# Particulate polar metabolites 10 m below the deep chlorophyll maximum in anticyclonic versus cyclonic eddy centres, North Pacific Subtropical Gyre

Water from 10 m below the deep chlorophyll maximum was filtered at the centres of a cyclonic and an anticyclonic mesoscale eddy in the North Pacific Subtropical Gyre. The cyclone lifts nutrient-rich water upward, whereas the anticyclone depresses it, changing the light and nutrients available to the plankton at a given depth relative to the chlorophyll maximum. Polar metabolites were quantified by targeted HILIC mass spectrometry in positive mode.

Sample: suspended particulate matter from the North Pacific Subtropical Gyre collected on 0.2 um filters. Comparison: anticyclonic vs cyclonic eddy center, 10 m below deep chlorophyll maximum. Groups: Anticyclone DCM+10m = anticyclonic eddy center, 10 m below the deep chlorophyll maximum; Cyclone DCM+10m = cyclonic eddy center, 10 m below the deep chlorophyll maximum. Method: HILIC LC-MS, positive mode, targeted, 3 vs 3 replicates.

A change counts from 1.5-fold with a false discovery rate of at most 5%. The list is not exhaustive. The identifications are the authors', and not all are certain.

Of 39 compounds compared, none was higher and 14 lower in “Anticyclone DCM+10m” than in “Cyclone DCM+10m”.

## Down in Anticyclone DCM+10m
metabolite	fold	same direction in	q
2-O-alpha-D-Glucosylglycerol	3.6×	3/3	0.03
Creatine	3.5×	3/3	0.03
Homarine	3.2×	3/3	0.005
Glycine	2.8×	3/3	0.005
Sarcosine	2.8×	3/3	0.005
Glycerophosphocholine	2.6×	3/3	0.005
Proline	2.5×	3/3	0.005
Trigonelline	2.3×	3/3	0.005
Alanine	2.1×	3/3	0.01
Adenosine	2.1×	3/3	0.005
Serine	2×	3/3	0.02
Cytidine	1.9×	3/3	0.005
Arginine	1.9×	3/3	0.01
Glutamine	1.8×	3/3	0.02

Lower levels in the anticyclone span the cyanobacterial osmolyte glucosylglycerol, creatine, homarine, sarcosine, glycerophosphocholine and several amino acids and nucleosides. Values are per litre of seawater, so differences in particle biomass between the two eddies contribute. Only one eddy of each type was sampled.